Homo sapiens PRIMA1, Proline-rich membrane anchor 1

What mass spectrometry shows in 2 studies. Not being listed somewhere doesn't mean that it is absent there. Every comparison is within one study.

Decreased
  human NCI-H1944 lung adenocarcinoma cells; IFN-γ (24 h) vs no IFN-γ, both with negative control siRNA: 1.3x (n=3)
  human NCI-H1944 lung adenocarcinoma cells; IFN-γ (24 h) vs no IFN-γ, both with PTP4A1 siRNA: 1.3x (n=3)

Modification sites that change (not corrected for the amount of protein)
  S140 and/or S142 phosphorylation (Q86XR5): human foreskin fibroblast HFF-1 cells; monkeypox virus infection (24 h) vs mock: 1.6x lower (n=5)